== Carboxypeptidase (LOC100794318), Glycine max ==

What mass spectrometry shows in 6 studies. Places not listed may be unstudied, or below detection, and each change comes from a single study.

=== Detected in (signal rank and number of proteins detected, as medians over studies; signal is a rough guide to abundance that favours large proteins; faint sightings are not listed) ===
- root	#120 of 5500 (1 study)
- leaf	#390 of 1800 (4 studies, 220 to 870)
- leaf (Glycine max with Tetranychus urticae)	#300 of 840 (1 study)
- seed	#2300 of 3500 (1 study)